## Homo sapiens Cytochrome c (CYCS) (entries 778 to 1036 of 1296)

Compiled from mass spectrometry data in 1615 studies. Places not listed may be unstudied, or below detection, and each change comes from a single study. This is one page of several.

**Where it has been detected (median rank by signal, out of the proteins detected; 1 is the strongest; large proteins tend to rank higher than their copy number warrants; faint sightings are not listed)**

• myoblasts (Homo sapiens with Zika virus) | #1300 of 3300 (1 study)
• KG-1a cells | #1700 of 6000 (1 study)
• bile | #1000 of 2000 (2 studies, 550 to 1500)
• NUGC cells | #1100 of 2200 (1 study)
• drain fluid | #870 of 1500 (1 study)
• HFE cells | #930 of 1700 (1 study)
• 3D intestinal model (Homo sapiens with Entamoeba histolytica) | #800 of 1200 (1 study)
• mural thrombus | #950 of 1700 (1 study)
• HSB-2 cells | #1300 of 3300 (1 study)
• Caki-1 cells | #1100 of 2300 (2 studies, 410 to 1800)
• P12-ICHIKAWA cells | #1300 of 3300 (1 study)
• HGEK-16 gingival keratinocytes (Homo sapiens with Aggregatibacter aphrophilus with Aggregatibacter actinomycetemcomitans) | #1300 of 3300 (1 study)
• HGEK-16 gingival keratinocytes (Homo sapiens with Aggregatibacter actinomycetemcomitans) | #1300 of 3300 (1 study)
• seminal vesicle | #1000 of 1800 (1 study)
• UMRC-2 cells | #1200 of 2400 (1 study)
• HGEK-16 gingival keratinocytes (Homo sapiens with Aggregatibacter aphrophilus) | #1400 of 3300 (1 study)
• endothelial cells | #1200 of 2700 (2 studies, 120 to 2300)
• cultured breast cell line | #2000 of 6900 (1 study)
• testis | #1500 of 3900 (2 studies, 1200 to 1800)
• SW48 cells | #1400 of 3400 (1 study)
• iPSC-derived myoblasts | #1800 of 5700 (1 study)
• SKOV3-IP1 cells | #1900 of 6300 (1 study)
• naive pluripotent stem cells | #1600 of 4300 (1 study)
• ACHN cells | #1400 of 3400 (1 study)
• Patu-T cells | #1300 of 2800 (1 study)
• placenta barrier model | #2100 of 7000 (1 study)
• bone marrow stromal stem cells | #1500 of 3700 (1 study)
• iPSC-derived astrocytes (Homo sapiens with JC polyomavirus) | #2200 of 7600 (1 study)
• MOLT-16 cells | #1400 of 3400 (1 study)
• infrarenal aorta | #1200 of 2300 (1 study)
• trophectoderm stem cells | #1400 of 3000 (1 study)
• internal thoracic artery endothelial cells | #1400 of 3000 (1 study)
• iPSC-derived neural stem cells | #970 of 1500 (1 study)
• MO3.13 cells | #1100 of 2000 (3 studies, 360 to 1700)
• OCI-Ly1 cells | #2200 of 7900 (1 study)
• HK-2 cells (Homo sapiens with Severe acute respiratory syndrome coronavirus 2) | #1700 of 4300 (1 study)
• RERF-LC-KJ cells | #1400 of 3300 (1 study)
• pancreatic tumor epithelium | #1400 of 3200 (1 study)
• epithelium overlying fibroblastic foci | #1300 of 2500 (1 study)
• peripheral blood mononuclear cells | #2000 of 5900 (5 studies, 390 to 2200)
• Caki-2 cells | #1500 of 3300 (1 study)
• NALM-6 cells | #2300 of 8100 (1 study)
• iPSC-derived neural stem cells (Homo sapiens with Dengue virus) | #1000 of 1500 (1 study)
• CD34+ hematopoietic stem/progenitor cells | #2200 of 7000 (1 study)
• CFPAC-1 cells | #1300 of 2300 (1 study)
• HPB-ALL cells | #1500 of 3200 (1 study)
• small airway | #1400 of 2600 (1 study)
• iPSC-derived retinal pigment epithelium | #2300 of 7600 (1 study)
• appendix | #1200 of 2000 (1 study)
• mammary xenograft tumor (Homo sapiens with Mus musculus) | #2400 of 8100 (1 study)
• OVCAR-8 cells | #2100 of 6000 (3 studies, 470 to 3300)
• Tig120 fibroblasts | #1600 of 3500 (1 study)
• RS4;11 cells | #2100 of 5800 (1 study)
• HCCLM3 cells | #2100 of 5800 (1 study)
• decidua | #1200 of 1900 (1 study)
• EOL-1 cells | #2100 of 5900 (1 study)
• CCRF-CEM cells | #1600 of 3600 (1 study)
• cartilage chondrocytes | #1500 of 3100 (1 study)
• KG-1 cells | #2100 of 6000 (1 study)
• ECRF24 cells | #1600 of 3300 (1 study)
• tumor | #2300 of 6200 (1 study)
• midbrain organoids | #1900 of 4400 (2 studies, 610 to 3200)
• PEER cells | #1700 of 3400 (1 study)
• low-grade serous ovarian cancer cells | #1700 of 3400 (1 study)
• osteoblasts | #2400 of 7100 (1 study)
• osteosarcoma cells | #2500 of 7100 (1 study)
• B-ALL cells | #1300 of 1800 (1 study)
• TEX cells | #2400 of 6800 (1 study)
• ME-1 cells | #2300 of 5800 (1 study)
• A-498 cells | #2200 of 5300 (2 studies, 2100 to 2300)
• RC-K8 cells | #2600 of 7800 (1 study)
• LOUCY cells | #1800 of 3600 (1 study)
• SK-N-SH cells (Homo sapiens with Severe acute respiratory syndrome coronavirus 2) | #2100 of 4600 (1 study)
• NCI-H838 cells | #1700 of 3100 (1 study)
• ALL-SIL cells | #1800 of 3300 (1 study)
• intrahepatic cholangiocarcinoma cell lines | #1600 of 2700 (1 study)
• AC16 cells (Homo sapiens with Severe acute respiratory syndrome coronavirus 2) | #2100 of 4400 (1 study)
• stem cell-derived cerebral organoids | #2400 of 5600 (1 study)
• CD8+ T cell clones | #1800 of 2800 (1 study)
• thrombus | #1600 of 2300 (1 study)
• frontal lobe | #1800 of 3000 (1 study)
• TIG-3 cells | #2700 of 6700 (1 study)
• giant cell tumor of bone cells | #2800 of 7000 (1 study)
• BeWo b30 cells | #2200 of 4000 (1 study)
• fibroblasts (Homo sapiens with Murine respirovirus) | #2900 of 7300 (1 study)
• meibomian gland carcinoma cells | #2200 of 3800 (1 study)
• KARPAS-45 cells | #2100 of 3400 (1 study)
• cortical organoids | #2500 of 4900 (3 studies, 1100 to 3400)
• D283 Med cells | #3600 of 9600 (1 study)
• CHME3 cells | #2300 of 3800 (1 study)
• JJN-3 cells | #3500 of 8400 (1 study)
• H9 embryonic stem cells | #2600 of 4600 (1 study)
• A549 cells (Homo sapiens with Influenza B virus) | #2800 of 5300 (1 study)
• nasal mucosa | #2500 of 4000 (1 study)
• 143B cells | #2700 of 4500 (1 study)
• retinal pigment epithelium | #3500 of 7100 (1 study)
• embryoid bodies | #4000 of 7200 (1 study)
• QBI-293 cells | #4900 of 7000 (1 study)

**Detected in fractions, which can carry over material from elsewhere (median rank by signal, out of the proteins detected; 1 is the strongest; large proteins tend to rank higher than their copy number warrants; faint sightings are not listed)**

• HEK293T cells, mitochondria | #17 of 2800 (3 studies, 14 to 71)
• HAP1 cells, mitochondria | #18 of 2700 (1 study)
• spinal microtissues, culture medium | #15 of 830 (1 study)
• hippocampus, lysis buffer extract | #35 of 4300 (1 study)
• HEK293 cells, nucleoplasm | #36 of 4000 (1 study)
• stomach, ultrafiltrate fraction (<10 kDa) | #13 of 410 (1 study)
• stomach, ultrafiltrate below 10 kDa | #32 of 1700 (1 study)
• activated naive B cells, organelles | #21 of 470 (1 study)
• substantia nigra, neuromelanin granules | #48 of 1800 (1 study)
• engineered vascular tissue, soluble extract | #110 of 8100 (1 study)
• SW480 cells, culture medium | #75 of 3700 (2 studies, 57 to 93)
• hippocampus, RIPA buffer extract | #96 of 4200 (1 study)
• skeletal muscle, mitochondria-enriched fraction | #52 of 1100 (1 study)
• HD-MB03 cells, nucleus | #75 of 2200 (1 study)
• retina, RIPA buffer extract | #110 of 4600 (1 study)
• U2OS cells, mitochondrial membranes | #120 of 3600 (1 study)
• K562 cells, mitochondria soluble fraction | #95 of 2200 (1 study)
• apoptotic bodies, extracellular vesicles | #97 of 2200 (1 study)
• Expi293F cells, extracellular vesicles | #110 of 2900 (1 study)
• HCT116 cells, culture medium | #100 of 2400 (1 study)
• LS1034 cells, culture medium | #180 of 5700 (1 study)
• retina, lysis buffer extract | #160 of 4400 (1 study)
• induced pluripotent stem cells, culture medium | #97 of 1600 (1 study)
• angular gyrus, Sarkosyl-soluble fraction | #160 of 4000 (1 study)
• HEK293F cells, microsomes | #150 of 3500 (1 study)
• neuroblastoma tumoroids, culture medium | #90 of 1200 (1 study)
• MCF-12F cells, mitochondria | #120 of 2100 (1 study)
• T47D cells, mitochondria | #120 of 2100 (1 study)
• LoVo cells, culture medium | #120 of 2100 (1 study)
• COLO 205 cells, culture medium | #130 of 2200 (1 study)
• lung cancer cell lines, culture medium | #180 of 4100 (1 study)
• fibroblasts, mitochondria-enriched membranes | #160 of 3100 (1 study)
• PC-3 cells, membranes | #210 of 4600 (1 study)
• U2OS cells, mitochondria-enriched membranes | #200 of 3900 (1 study)
• K562 cells, mitochondria insoluble fraction | #180 of 2700 (1 study)
• lung, soluble fraction | #170 of 2300 (1 study)
• colorectal cancer cell lines, culture medium | #230 of 4100 (1 study)
• white matter, extracellular vesicles | #210 of 3500 (1 study)
• Kelly cells, plasma membrane | #220 of 3400 (1 study)
• glioblastoma cells, mitochondria-associated membranes | #330 of 7500 (1 study)
• MIA PaCa-2 cells, soluble fraction | #170 of 2000 (1 study)
• glioblastoma cells, culture medium | #200 of 2300 (2 studies, 170 to 220)
• umbilical vein endothelial cells, mitochondria | #220 of 2900 (1 study)
• brain, extracellular matrix | #150 of 1200 (1 study)
• induced pluripotent stem cells, mitochondria-enriched membranes | #250 of 3300 (1 study)
• caudate nucleus, extracellular vesicles | #130 of 840 (1 study)
• NCCIT cells, membranes | #260 of 3400 (1 study)
• MDA-MB-231 cells, nucleus | #310 of 4600 (1 study)
• DOK cells, migrasomes | #220 of 2300 (1 study)
• HT-29 cells, culture medium | #210 of 2200 (1 study)
• MDA-MB-231 cells, mitochondria | #210 of 2100 (1 study)
• cerebral cortex, synaptoneurosomes | #340 of 5400 (1 study)
• NLF cells, plasma membrane | #320 of 4300 (1 study)
• angular gyrus, sarkosyl-insoluble fraction | #420 of 7500 (1 study)
• pancreatic cancer cell lines, culture medium | #270 of 2900 (2 studies, 230 to 320)
• IMR-5 cells, plasma membrane | #340 of 4500 (1 study)
• hippocampus, extracellular vesicles | #150 of 870 (1 study)
• fibroblasts, culture medium | #220 of 1700 (1 study)
• liver, S9 fraction | #150 of 850 (1 study)
• cancer-associated fibroblasts, culture medium | #340 of 4100 (1 study)
• myotubes, culture medium | #260 of 2500 (1 study)
• liver, low-speed pellet | #340 of 3600 (1 study)
• Brodmann area 39 cortex, sarkosyl-insoluble fraction | #200 of 1200 (1 study)
• brain white matter, myelin | #380 of 4600 (1 study)
• PANC-1 cells, culture medium | #300 of 2800 (1 study)
• frontal cortex, high-speed pellet | #190 of 1100 (1 study)
• HEK293F cells, cytoplasm | #440 of 5700 (1 study)
• LN-308 cells, culture medium | #190 of 1100 (1 study)
• substantia nigra, synaptosomes | #200 of 1100 (1 study)
• MDA-MB-231 cells, perchloric acid-soluble fraction | #140 of 540 (1 study)
• Caco-2 cells, culture medium | #290 of 2100 (2 studies, 220 to 360)
• SK-N-AS cells, plasma membrane | #420 of 4400 (1 study)
• prefrontal cortex, extracellular vesicles | #180 of 820 (1 study)
• NCI-H2081 cells, culture medium | #240 of 1400 (1 study)
• frontal cortex, sarkosyl-insoluble fraction | #240 of 1400 (2 studies, 140 to 350)
• THP-1 macrophages, culture medium | #220 of 1100 (2 studies, 180 to 250)
• mammary epithelial cells, ribosomes | #190 of 880 (1 study)
• A431 cells, culture medium | #220 of 1100 (1 study)
• SH-SY5Y cells, plasma membrane | #460 of 4600 (1 study)
• HaCaT cells, culture medium | #200 of 890 (2 studies, 100 to 300)
• Huh7 cells, culture medium | #260 of 1400 (1 study)
• fibroblasts, mitochondria | #330 of 2300 (1 study)
• MCF7 cells, cytosol | #200 of 810 (1 study)
• MHCC97L cells, culture medium | #230 of 1100 (1 study)
• breast cancer cell lines, culture medium | #260 of 1500 (1 study)
• THP-1 cells, culture medium | #300 of 2000 (1 study)
• HepG2 cells, culture medium | #230 of 1100 (1 study)
• frontal cortex, aggregate-depleted supernatant | #280 of 1500 (1 study)
• endometrial stromal cells, culture medium | #180 of 620 (1 study)
• kidney organoids, cellular fraction | #480 of 4100 (1 study)
• naive pluripotent stem cells, chromatin | #560 of 5600 (1 study)
• BEAS-2B cells, cytoplasm | #460 of 3800 (1 study)
• pancreatic ductal adenocarcinoma cells, secretome | #430 of 3100 (1 study)
• HEK293 cells, mitochondria | #440 of 3100 (6 studies, 330 to 840)
• NB-EBC1 cells, plasma membrane | #560 of 5000 (1 study)
• neuroblastoma xenograft, plasma membrane | #520 of 4300 (1 study)
• PLB-985 cells, extracellular vesicles | #310 of 1500 (1 study)
• MIA PaCa-2 cells, culture medium | #410 of 2600 (2 studies, 300 to 520)
• 3D bone model, culture medium | #380 of 2300 (1 study)
• fibroblasts, organelles | #660 of 6700 (1 study)
• BJ fibroblasts, protein aggregates | #320 of 1500 (1 study)
• HCT116 cells, nucleus | #490 of 3500 (3 studies, 280 to 950)
• glomerulus, cellular fraction | #390 of 2300 (1 study)
• brain, sarkosyl-insoluble fraction | #410 of 2500 (1 study)
• HCT116 cells, mitochondria | #360 of 1900 (2 studies, 100 to 620)
• MDA-MB-468 cells, culture medium | #410 of 2400 (1 study)
• umbilical vein endothelial cells, mitochondria (Homo sapiens with Acinetobacter baumannii) | #420 of 2600 (1 study)
• fibroblasts, nucleus | #680 of 6600 (1 study)
• HS-5 cells, culture medium | #370 of 1900 (1 study)
• kidney tubulointerstitium, cellular fraction | #380 of 2000 (1 study)
• SK-N-BE(2)-C cells, plasma membrane | #600 of 4900 (1 study)
• PLB-985 cells, extracellular vesicles (Homo sapiens with Aspergillus fumigatus) | #340 of 1500 (1 study)
• bone marrow mesenchymal stromal cells, culture medium | #380 of 1900 (1 study)
• cerebral cortex, synaptosomes | #250 of 840 (1 study)
• liver, microsomes | #550 of 3800 (1 study)
• NGP cells, plasma membrane | #650 of 5500 (1 study)
• adipocytes, culture medium | #350 of 1600 (1 study)
• fetal cortex cerebroids, cellular CHAPS-soluble fraction | #470 of 2700 (1 study)
• Man-13 embryonic stem cells, culture medium | #430 of 2300 (1 study)
• fibroblasts, nucleus (Homo sapiens with Murine respirovirus) | #740 of 6600 (1 study)
• mesenchymal stromal cells, extracellular vesicles | #430 of 2200 (1 study)
• cerebrospinal fluid, depleted of abundant proteins | #360 of 1500 (2 studies, 220 to 500)
• pancreatic cancer cell lines, cell surface | #570 of 3600 (1 study)
• MDA-MB-231 cells, culture medium | #470 of 2300 (2 studies, 200 to 730)
• HNSCC cell lines, culture medium | #530 of 3000 (1 study)
• cingulate gyrus, sarkosyl-insoluble fraction | #320 of 1100 (1 study)
• KM12L4a cells, culture medium | #510 of 2700 (1 study)
• HEK293T cells, lysosomes | #510 of 2700 (1 study)
• WI-26 fibroblasts, culture medium | #440 of 2000 (1 study)
• fibroblasts, organelles (Homo sapiens with Murine respirovirus) | #820 of 6700 (1 study)
• ASC52telo cells, extracellular vesicles | #610 of 3700 (1 study)
• RKO cells, culture medium | #480 of 2200 (1 study)
• skin, cellular extract | #400 of 1500 (1 study)
• U937 cells, culture medium | #490 of 2100 (1 study)
• iPSC-derived cardiac fibroblast matrix, decellularized extracellular matrix | #820 of 5700 (1 study)
• SH-SY5Y cells, mitochondria | #590 of 3000 (1 study)
• kidney organoids, extracellular matrix | #650 of 3500 (1 study)
• blood plasma, depleted of abundant proteins | #690 of 3900 (2 studies, 600 to 780)
• keratinocytes, culture medium | #410 of 1400 (2 studies, 330 to 490)
• BLaER1 cells, chromatin | #770 of 4800 (1 study)
• C-33 A cells, cytoplasm | #540 of 2300 (1 study)
• NBL-S cells, plasma membrane | #790 of 4800 (1 study)
• dental pulp stem cells, culture medium | #550 of 2300 (1 study)
• aorta, heparin cation exchange peak | #500 of 1900 (1 study)
• HCT116 cells, membranes | #720 of 3800 (1 study)
• MCF10A cells, extracellular vesicles | #530 of 2100 (1 study)
• stem cells from human exfoliated deciduous teeth, culture medium | #540 of 2100 (1 study)
• HCT116 cells, cytoplasm | #670 of 3200 (1 study)
• iPSC-derived motor neurons, synaptosomes | #690 of 3300 (1 study)
• myeloma plasma cells, cell surface | #540 of 2000 (1 study)
• HUVEC, culture medium | #680 of 3100 (1 study)
• 16HBE14o- cells, microvesicles | #760 of 3800 (1 study)
• adipocytes, mitochondria | #560 of 2000 (1 study)
• MOLM-13 cells, mitochondria | #570 of 2100 (1 study)
• MDA-MB-231 cells, cytosol | #830 of 4200 (1 study)
• N/TERT keratinocytes, cell surface | #690 of 2800 (1 study)
• pancreatic stellate cells, culture medium | #600 of 2100 (1 study)
• K562 cells, mitochondria | #740 of 3100 (1 study)
• 16HBE14o- cells, microvesicles (Homo sapiens with Mycobacteroides abscessus) | #930 of 4500 (1 study)
• cerebral cortex, microvessels | #1100 of 6100 (1 study)
• PC-3 cells, extracellular vesicles | #880 of 3600 (1 study)